== Nudt22 Uridine diphosphate glucose pyrophosphatase NUDT22 in Mus musculus ==

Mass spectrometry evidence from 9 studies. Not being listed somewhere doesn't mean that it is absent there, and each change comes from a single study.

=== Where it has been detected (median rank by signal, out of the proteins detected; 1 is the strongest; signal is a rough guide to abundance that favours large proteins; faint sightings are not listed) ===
pancreas: no. 4300 of 7400 (2 studies, 3900 to 4700)
liver: no. 5000 of 7200 (1 study)
Hepa 1-6 cells: no. 5200 of 7800 (1 study)

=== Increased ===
activated vs naive — primary B cells from mouse lymph nodes — quantified only in Activated control (n=3)
FOXK1 overexpression vs empty vector, both activated with CD3/CD28 for 48 h — primary CD4+ T cells from mice transduced with a Foxk1 vector vs primary CD4+ T cells from mice transduced with an empty vector — 1.7x (n=4)
CD3/CD28 activation for 24 h vs non-stimulated, empty vector — primary CD4+ T cells from mice transduced with an empty vector — quantified only in Control 24 h (n=4)
CD3/CD28 activation for 48 h vs non-stimulated, empty vector — primary CD4+ T cells from mice transduced with an empty vector — quantified only in Control 48 h (n=4)
high-fat diet-induced obesity vs chow-fed control — inguinal white adipose tissue of adult male C57BL/6J mice — 1.6x (n=5)
low arginine vs normal arginine medium, both with GCN2iB — mouse MBEC4 brain microvascular endothelial cells — 2x (n=3)
cerulein-induced acute pancreatitis vs sham — pancreas of mice — 1.5x (n=6)
Psmb7 knockout vs ROSA control knockout, untreated — RAW264.7-Dox-Cas9 mouse macrophage cells with Cas9 induced by doxycycline — 3.3x (n=3)
Psmb7 knockout vs ROSA control knockout, both stimulated with LPS — RAW264.7-Dox-Cas9 mouse macrophage cells with Cas9 induced by doxycycline — 2.9x (n=3)